## LOX2 (Lipoxygenase), Glycine max

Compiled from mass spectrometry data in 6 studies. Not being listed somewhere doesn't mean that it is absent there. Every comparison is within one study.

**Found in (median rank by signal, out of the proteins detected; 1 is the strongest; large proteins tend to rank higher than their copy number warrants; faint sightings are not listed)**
- radicle	no. 19 of 3100 (1 study)
- alternative protein food	no. 23 of 4300 (1 study)
- miso (microbial community with Glycine max)	no. 12 of 1200 (1 study)
- root	no. 40 of 5500 (1 study)
- seed	no. 25 of 1800 (2 studies, 24 to 26)
- tempeh (microbial community with Glycine max)	no. 29 of 1100 (1 study)
- tofu	no. 36 of 1300 (1 study)

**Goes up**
- flooding (2 days) vs non-flooded, in wild type — roots including hypocotyl of 4-day-old soybean seedlings, cultivar Enrei — 1.6-fold (n=3)